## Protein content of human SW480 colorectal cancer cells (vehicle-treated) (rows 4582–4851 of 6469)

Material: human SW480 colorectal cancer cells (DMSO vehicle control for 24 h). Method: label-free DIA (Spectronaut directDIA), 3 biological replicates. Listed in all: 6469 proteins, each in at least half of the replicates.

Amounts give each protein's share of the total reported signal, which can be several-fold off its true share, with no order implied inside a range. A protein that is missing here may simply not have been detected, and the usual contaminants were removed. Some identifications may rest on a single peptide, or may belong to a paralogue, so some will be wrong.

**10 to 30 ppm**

| symbol | protein name |
| --- | --- |
| ABCB8 | Mitochondrial potassium channel ATP-binding subunit |
| ABTB3 | Ankyrin repeat- and BTB/POZ domain-containing protein 3 |
| ACTR1B | Beta-centractin |
| ADO | 2-aminoethanethiol dioxygenase |
| AKAP4 | A-kinase anchor protein 4 |
| ALG2 | Alpha-1,3/1,6-mannosyltransferase ALG2 |
| ANAPC5 | Anaphase-promoting complex subunit 5 |
| ANKRD28 | Serine/threonine-protein phosphatase 6 regulatory ankyrin repeat subunit A |
| AP4M1 | AP-4 complex subunit mu-1 |
| APC | Adenomatous polyposis coli protein |
| APOE | Apolipoprotein E |
| ARFGAP3 | ADP-ribosylation factor GTPase-activating protein 3 |
| ARFRP1 | ADP-ribosylation factor-related protein 1 |
| ARHGAP12 | Rho GTPase-activating protein 12 |
| ARHGAP18 | Rho GTPase-activating protein 18 |
| ARHGAP23 | Rho GTPase-activating protein 23 |
| ASB3 | Ankyrin repeat and SOCS box protein 3 |
| ASCC2 | Activating signal cointegrator 1 complex subunit 2 |
| ATG4B | Cysteine protease ATG4B |
| ATP2B1 | Plasma membrane calcium-transporting ATPase 1 |
| B3GNT2 | N-acetyllactosaminide beta-1,3-N-acetylglucosaminyltransferase 2 |
| BAIAP2L1 | BAR/IMD domain-containing adapter protein 2-like 1 |
| BEND3 | BEN domain-containing protein 3 |
| BLTP3A | Bridge-like lipid transfer protein family member 3A |
| BNIP2 | BCL2/adenovirus E1B 19 kDa protein-interacting protein 2 |
| BTBD1 | BTB/POZ domain-containing protein 1 |
| CAMK1 | Calcium/calmodulin-dependent protein kinase type 1 |
| CAMK2G | Calcium/calmodulin-dependent protein kinase type II subunit gamma |
| CAMSAP2 | Calmodulin-regulated spectrin-associated protein 2 |
| CASP9 | Caspase-9 |
| CASTOR2 | Cytosolic arginine sensor for mTORC1 subunit 2 |
| CCDC88A | Girdin |
| CCNA2 | Cyclin-A2 |
| CCNC | Cyclin-C |
| CCNT1 | Cyclin-T1 |
| CCNT2 | Cyclin-T2 |
| CDK13 | Cyclin-dependent kinase 13 |
| CENATAC | Centrosomal AT-AC splicing factor |
| CHTF18 | Chromosome transmission fidelity protein 18 homolog |
| CLCC1 | Chloride channel CLIC-like protein 1 |
| CLU | Clusterin |
| CNBP | CCHC-type zinc finger nucleic acid binding protein |
| COMMD8 | COMM domain-containing protein 8 |
| COMT | Catechol O-methyltransferase |
| COQ5 | 2-methoxy-6-polyprenyl-1,4-benzoquinol methylase, mitochondrial |
| CRBN | Protein cereblon |
| CSNK1E | Casein kinase I isoform epsilon |
| CTDP1 | RNA polymerase II subunit A C-terminal domain phosphatase |
| CWF19L1 | CWF19-like protein 1 |
| CXCR4 | C-X-C chemokine receptor type 4 |
| CYB561D2 | Transmembrane reductase CYB561D2 |
| CYB5B | Cytochrome b5 type B |
| CYB5R4 | Cytochrome b5 reductase 4 |
| CYP24A1 | 1,25-dihydroxyvitamin D(3) 24-hydroxylase, mitochondrial |
| CYP27A1 | Sterol 26-hydroxylase, mitochondrial |
| DCBLD2 | Discoidin, CUB and LCCL domain-containing protein 2 |
| DCP1A | mRNA-decapping enzyme 1A |
| DDX55 | ATP-dependent RNA helicase DDX55 |
| DEF6 | Differentially expressed in FDCP 6 homolog |
| DHRS7 | Dehydrogenase/reductase SDR family member 7 |
| DHX35 | Probable ATP-dependent RNA helicase DHX35 |
| DHX57 | Putative ATP-dependent RNA helicase DHX57 |
| DNAJB4 | DnaJ homolog subfamily B member 4 |
| DOCK4 | Dedicator of cytokinesis protein 4 |
| DSN1 | Kinetochore-associated protein DSN1 homolog |
| DTX3L | E3 ubiquitin-protein ligase DTX3L |
| EAPP | E2F-associated phosphoprotein |
| EDRF1 | Erythroid differentiation-related factor 1 |
| EFCAB14 | EF-hand calcium-binding domain-containing protein 14 |
| EIF1 | Eukaryotic translation initiation factor 1 |
| EIF1AD | Probable RNA-binding protein EIF1AD |
| EIF2AK4 | eIF-2-alpha kinase GCN2 |
| EMC3 | ER membrane protein complex subunit 3 |
| EP400 | E1A-binding protein p400 |
| ESPL1 | Separin |
| ESS2 | Splicing factor ESS-2 homolog |
| EXOSC1 | Exosome complex component CSL4 |
| FAH | Fumarylacetoacetase |
| FAM114A2 | Protein FAM114A2 |
| FAM117B | Protein FAM117B |
| FAM120B | Constitutive coactivator of peroxisome proliferator-activated receptor gamma |
| FASTKD1 | FAST kinase domain-containing protein 1, mitochondrial |
| FBXL20 | F-box/LRR-repeat protein 20 |
| FHIP2A | FHF complex subunit HOOK interacting protein 2A |
| FLAD1 | FAD synthase |
| FLCN | Folliculin |
| FNTA | Protein farnesyltransferase/geranylgeranyltransferase type-1 subunit alpha |
| FRMD8 | FERM domain-containing protein 8 |
| FYTTD1 | UAP56-interacting factor |
| GALNT4 | Polypeptide N-acetylgalactosaminyltransferase 4 |
| GALT | Galactose-1-phosphate uridylyltransferase |
| GCFC2 | Intron Large complex component GCFC2 |
| GCNT7 | Beta-1,3-galactosyl-O-glycosyl-glycoprotein beta-1,6-N-acetylglucosaminyltransferase 7 |
| GINS4 | DNA replication complex GINS protein SLD5 |
| GLMN | Glomulin |
| GMIP | GEM-interacting protein |
| GNB1L | Guanine nucleotide-binding protein subunit beta-like protein 1 |
| GSK3B | Glycogen synthase kinase-3 beta |
| GTF2E1 | General transcription factor IIE subunit 1 |
| HERC1 | Probable E3 ubiquitin-protein ligase HERC1 |
| HMGCL | Hydroxymethylglutaryl-CoA lyase, mitochondrial |
| HOXB9 | Homeobox protein Hox-B9 |
| HS2ST1 | Heparan sulfate 2-O-sulfotransferase 1 |
| HSPG2 | Basement membrane-specific heparan sulfate proteoglycan core protein |
| IGSF3 | Immunoglobulin superfamily member 3 |
| INTS4 | Integrator complex subunit 4 |
| INTS5 | Integrator complex subunit 5 |
| INTS6 | Integrator complex subunit 6 |
| IRS2 | Insulin receptor substrate 2 |
| ITFG2 | KICSTOR complex protein ITFG2 |
| KATNA1 | Katanin p60 ATPase-containing subunit A1 |
| KDSR | 3-ketodihydrosphingosine reductase |
| KIAA1143 | Uncharacterized protein KIAA1143 |
| KIAA2013 | Uncharacterized protein KIAA2013 |
| KIF20A | Kinesin-like protein KIF20A |
| KIF26B | Kinesin-like protein KIF26B |
| KIFC1 | Kinesin-like protein KIFC1 |
| KRI1 | Protein KRI1 homolog |
| LAGE3 | EKC/KEOPS complex subunit LAGE3 |
| LDAH | Lipid droplet-associated hydrolase |
| LENG8 | Leukocyte receptor cluster member 8 |
| LIMK1 | LIM domain kinase 1 |
| LLPH | Protein LLP homolog |
| LPIN2 | Phosphatidate phosphatase LPIN2 |
| LRCH4 | Leucine-rich repeat and calponin homology domain-containing protein 4 |
| LTV1 | Protein LTV1 homolog |
| LYAR | Cell growth-regulating nucleolar protein |
| LYRM1 | LYR motif-containing protein 1 |
| LYRM4 | LYR motif-containing protein 4 |
| MACO1 | Macoilin |
| MAGI1 | Membrane-associated guanylate kinase, WW and PDZ domain-containing protein 1 |
| MAP2K7 | Dual specificity mitogen-activated protein kinase kinase 7 |
| MAP7D1 | MAP7 domain-containing protein 1 |
| MAPK12 | Mitogen-activated protein kinase 12 |
| MCU | Calcium uniporter protein, mitochondrial |
| MED6 | Mediator of RNA polymerase II transcription subunit 6 |
| MEST | Mesoderm-specific transcript homolog protein |
| METTL16 | RNA N(6)-adenosine-methyltransferase METTL16 |
| MFN1 | Mitofusin-1 |
| MLLT1 | Protein ENL |
| MPHOSPH8 | M-phase phosphoprotein 8 |
| MTG1 | Mitochondrial ribosome-associated GTPase 1 |
| MTX3 | Metaxin-3 |
| NAGLU | Alpha-N-acetylglucosaminidase |
| NDUFA1 | NADH dehydrogenase [ubiquinone] 1 alpha subcomplex subunit 1 |
| NDUFAF5 | Arginine-hydroxylase NDUFAF5, mitochondrial |
| NECTIN1 | Nectin-1 |
| NFATC2IP | NFATC2-interacting protein |
| NFYC | Nuclear transcription factor Y subunit gamma |
| NKIRAS2 | NF-kappa-B inhibitor-interacting Ras-like protein 2 |
| NOTCH2 | Neurogenic locus notch homolog protein 2 |
| NSRP1 | Nuclear speckle splicing regulatory protein 1 |
| NSUN4 | 5-cytosine rRNA methyltransferase NSUN4 |
| NT5DC1 | 5'-nucleotidase domain-containing protein 1 |
| NTHL1 | Endonuclease III-like protein 1 |
| NUCB2 | Nucleobindin-2 |
| NUSAP1 | Nucleolar and spindle-associated protein 1 |
| NVL | Nuclear valosin-containing protein-like |
| OGFOD1 | Prolyl 3-hydroxylase OGFOD1 |
| ORC3 | Origin recognition complex subunit 3 |
| P3H3 | Prolyl 3-hydroxylase 3 |
| P3H4 | Endoplasmic reticulum protein SC65 |
| PAFAH2 | Platelet-activating factor acetylhydrolase 2, cytoplasmic |
| PARG | Poly(ADP-ribose) glycohydrolase |
| PFDN5 | Prefoldin subunit 5 |
| PHF5A | PHD finger-like domain-containing protein 5A |
| PIP5K1A | Phosphatidylinositol 4-phosphate 5-kinase type-1 alpha |
| PLEKHF1 | Pleckstrin homology domain-containing family F member 1 |
| PMS1 | PMS1 protein homolog 1 |
| PNPLA2 | Patatin-like phospholipase domain-containing protein 2 |
| PNPLA6 | Patatin-like phospholipase domain-containing protein 6 |
| POLE | DNA polymerase epsilon catalytic subunit A |
| POLR2D | DNA-directed RNA polymerase II subunit RPB4 |
| POLR2J | DNA-directed RNA polymerase II subunit RPB11-a |
| POM121C | Nuclear envelope pore membrane protein POM 121C |
| PPIF | Peptidyl-prolyl cis-trans isomerase F, mitochondrial |
| PRORP | Mitochondrial ribonuclease P catalytic subunit |
| PSMG4 | Proteasome assembly chaperone 4 |
| PTK2 | Focal adhesion kinase 1 |
| PTPRK | Receptor-type tyrosine-protein phosphatase kappa |
| PXMP2 | Peroxisomal membrane protein 2 |
| QSER1 | Glutamine and serine-rich protein 1 |
| RAB10 | Ras-related protein Rab-10 |
| RAB29 | Ras-related protein Rab-7L1 |
| RABEP2 | Rab GTPase-binding effector protein 2 |
| RACGAP1 | Rac GTPase-activating protein 1 |
| RBBP6 | E3 ubiquitin-protein ligase RBBP6 |
| RBPMS | RNA-binding protein with multiple splicing |
| RFX1 | MHC class II regulatory factor RFX1 |
| RIMOC1 | RAB7A-interacting MON1-CCZ1 complex subunit 1 |
| RIOX1 | Ribosomal oxygenase 1 |
| RPAP1 | RNA polymerase II-associated protein 1 |
| RPS6KA1 | Ribosomal protein S6 kinase alpha-1 |
| RPS6KA4 | Ribosomal protein S6 kinase alpha-4 |
| RUNX3 | Runt-related transcription factor 3 |
| SACS | Sacsin |
| SAP30 | Histone deacetylase complex subunit SAP30 |
| SCRN3 | Secernin-3 |
| SEC14L1 | SEC14-like protein 1 |
| SEC24B | Protein transport protein Sec24B |
| SFXN5 | Sideroflexin-5 |
| SIPA1L3 | Signal-induced proliferation-associated 1-like protein 3 |
| SIRPA | Tyrosine-protein phosphatase non-receptor type substrate 1 |
| SIRT2 | NAD-dependent protein deacetylase sirtuin-2 |
| SLC25A15 | Mitochondrial ornithine transporter 1 |
| SLC4A1AP | Kanadaptin |
| SLC7A8 | Large neutral amino acids transporter small subunit 2 |
| SMAD3 | Mothers against decapentaplegic homolog 3 |
| SMARCAL1 | SWI/SNF-related matrix-associated actin-dependent regulator of chromatin subfamily A-like protein 1 |
| SMARCD1 | SWI/SNF-related matrix-associated actin-dependent regulator of chromatin subfamily D member 1 |
| SMG9 | Nonsense-mediated mRNA decay factor SMG9 |
| SMYD2 | N-lysine methyltransferase SMYD2 |
| SMYD5 | Protein-lysine N-trimethyltransferase SMYD5 |
| SNX14 | Sorting nexin-14 |
| SNX30 | Sorting nexin-30 |
| SORBS2 | Sorbin and SH3 domain-containing protein 2 |
| SOS1 | Son of sevenless homolog 1 |
| SP6 | Transcription factor Sp6 |
| SPG21 | Maspardin |
| SPINDOC | Spindlin interactor and repressor of chromatin-binding protein |
| SPTB | Spectrin beta chain, erythrocytic |
| STAT6 | Signal transducer and activator of transcription 6 |
| STING1 | Stimulator of interferon genes protein |
| SULT1A3/SULT1A4 | Sulfotransferase 1A3 |
| SUPT7L | STAGA complex 65 subunit gamma |
| TASOR | Protein TASOR |
| TAX1BP1 | Tax1-binding protein 1 |
| TBP | TATA-box-binding protein |
| TEX2 | Testis-expressed protein 2 |
| THNSL1 | Threonine synthase-like 1 |
| TIMM21 | Mitochondrial import inner membrane translocase subunit Tim21 |
| TNFRSF10B | Tumor necrosis factor receptor superfamily member 10B |
| TOR3A | Torsin-3A |
| TOX4 | TOX high mobility group box family member 4 |
| TRIP4 | Activating signal cointegrator 1 |
| TRPT1 | tRNA 2'-phosphotransferase 1 |
| TSEN2 | tRNA-splicing endonuclease subunit Sen2 |
| TTC19 | Tetratricopeptide repeat protein 19, mitochondrial |
| TTC9 | Tetratricopeptide repeat protein 9A |
| TTL | Tubulin--tyrosine ligase |
| TTPAL | Alpha-tocopherol transfer protein-like |
| TUT7 | Terminal uridylyltransferase 7 |
| TXNRD2 | Thioredoxin reductase 2, mitochondrial |
| UCK1 | Uridine-cytidine kinase 1 |
| UCKL1 | Uridine-cytidine kinase-like 1 |
| UHRF2 | E3 ubiquitin-protein ligase UHRF2 |
| UIMC1 | BRCA1-A complex subunit RAP80 |
| UPRT | Uracil phosphoribosyltransferase homolog |
| USP19 | Ubiquitin carboxyl-terminal hydrolase 19 |
| UTP11 | Probable U3 small nucleolar RNA-associated protein 11 |
| UXT | Protein UXT |
| VCPIP1 | Deubiquitinating protein VCPIP1 |
| VIRMA | Protein virilizer homolog |
| VMA12 | Vacuolar ATPase assembly protein VMA12 |
| VMP1 | Vacuole membrane protein 1 |
| VPS11 | Vacuolar protein sorting-associated protein 11 homolog |
| VPS39 | Vam6/Vps39-like protein |
| VPS50 | Syndetin |
| VPS8 | Vacuolar protein sorting-associated protein 8 homolog |
| WDR91 | WD repeat-containing protein 91 |
| XPC | DNA repair protein complementing XP-C cells |
| XPO6 | Exportin-6 |
| XXYLT1 | Xyloside xylosyltransferase 1 |
| YJU2 | Splicing factor YJU2 |
| YPEL5 | Protein yippee-like 5 |
| ZBTB33 | Transcriptional regulator Kaiso |
| ZC3HC1 | Zinc finger C3HC-type protein 1 |
| ZNFX1 | NFX1-type zinc finger-containing protein 1 |
| ZNHIT6 | Box C/D snoRNA protein 1 |
| ZZEF1 | Zinc finger ZZ-type and EF-hand domain-containing protein 1 |